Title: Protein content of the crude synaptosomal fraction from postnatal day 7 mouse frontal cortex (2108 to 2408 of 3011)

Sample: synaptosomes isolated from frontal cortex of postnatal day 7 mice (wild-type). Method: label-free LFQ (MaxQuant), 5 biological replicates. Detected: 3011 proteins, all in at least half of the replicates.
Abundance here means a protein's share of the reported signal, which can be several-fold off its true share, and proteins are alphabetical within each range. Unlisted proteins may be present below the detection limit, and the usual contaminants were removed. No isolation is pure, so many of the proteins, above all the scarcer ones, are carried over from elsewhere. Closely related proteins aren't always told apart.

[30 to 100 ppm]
2410002F23Rik
Abcf2
Abhd6
Abl2
Acads
Acp2
Adam11
Adck1
Ahcyl2
Aida
Alad
Amfr
Amz2
Ankmy2
Apba2
Api5
Arih1
Arl2
Arl8b
Armcx2
Armcx3
Armcx4
Arpc1b
Arvcf
Atg5
Atg9a
Atp6ap1
Atp6v1f
Atrn
Auh
Bcap31
Bcas3
Bcat1
Bckdhb
Bcr
Blvra
Bphl
C2cd2l
Cacna1e
Cacng8
Cad
Camk1d
Camlg
Cbs
Cc2d1a
Ccdc124
Ccdc22
Ccny
Cfdp1
Chid1
Chmp3
Clcn6
Clic4
Clu
Cmas
Cnot2
Cntn4
Cpne1
Cpne8
Cpt1a
Creld1
Crocc
Crtac1
Csnk1a1
Ctnna1
Ctps2
Cttnbp2nl
Cyp46a1
D430041D05Rik
Dbt
Dctn5
Ddx42
Dguok
Dhx57
Dip2c
Dnajc7
Dtx3
Ecsit
Egfr
Ehbp1
Eif2b2
Eif2b4
Emc7
Epb41
Epdr1
Epha7
Esyt2
Faah
Fahd1
Fam162a
Fam177a1
Fam234b
Fat4
Fdxr
Flna
Frrs1l
Fth1
Gabra1
Gabra5
Galnt2
Gcdh
Gfm1
Gipc1
Glrx
Glrx2
Gnal
Gng12
Gns
Golga3
Golgb1
Gprasp1
Gprin3
Gpx7
Gramd1a
Grhpr
Gtf2i
H1-1
Hcfc1
Hdac6
Hibch
Hnrnpul1
Hp1bp3
Hsd17b11
Htra2
Inpp5a
Ipcef1
Ipo4
Irf2bpl
Iscu
Isoc2a
Itm2b
Itpr1
Jup
Kcnd2
Kcnma1
Larp4b
Ldah
Lman2l
Luc7l3
M6pr
Maged2
Man1b1
Map7d2
Mapk10
Mat2b
Mdga1
Me2
Mgll
Mical3
Micu1
Mindy1
Mpp2
Mri1
Mrpl11
Mrpl12
Mrpl14
Mrpl15
Mrpl16
Mrpl19
Mrpl21
Mrpl37
Mrpl45
Mrpl53
Mrpl9
Mrps18a
Mrps2
Mrps22
Mrps27
Mrps34
Mrps7
Mrps9
Mrrf
Msi2
Mt3
Mtmr2
Mtnd5
Mtss1
Mydgf
Myg1
Nadk2
Ndufb1
Ndufb8
Ndufv3
Nebl
Nell2
Nherf2
Niban2
Nisch
Nufip2
Nutf2
Os9
Pam16
Pcdh17
Pde12
Pdk3
Pex14
Pex5l
Pfas
Pfkp
Pigk
Plcl2
Plcxd3
Plxnb1
Pmpcb
Pnp
Ppat
Ppp1r12a
Ppp2r5c
Ppp3r1
Preb
Prickle2
Prkab2
Psd2
Psme2
Psmg1
Ptp4a2
Uncharacterized protein C1orf198 homolog (Q8C3W1)
Qki
Rab11fip2
Ralb
Ranbp3
Rap2b
Rasa1
Rasal1
Rbm25
Rc3h2
Rcan1
Rcn1
Reln
Rgs6
Rgs7bp
Rhog
Ric8a
Rpap3
Rptor
Rraga/Rragb
Rtn4rl2
Rwdd1
Sae1
Scn2a
Sh3kbp1
Slc12a2
Slc25a46
Slc4a4
Slc7a8
Snrpa1
Snrpd2
Snrpf
Snta1
Snx30
Snx5
Sorcs2
Sorl1
Spag9
Spcs2
Spock1
Spock2
Spryd7
Sptbn4
Sqle
Srp19
Srrm2
Stt3a
Taco1
Tbc1d13
Tbca
Tbl2
Tbrg4
Tenm4
Tfam
Thumpd1
Tln1
Tmco1
Tmem126a
Tmem9
Tnpo1
Tnrc6b
Tomm22
Trappc2l
Trappc5
Trappc6b
Ttc3
Ttl
Txlna
Txndc9
Ube4a
Ufd1
Unk
Vash1
Vcpip1
Vps13c
Vps26c
Vps33b
Vps36
Wasl
Wdfy3
Wdr44
Wdr45b
Wdr48
Xpo5
Znf207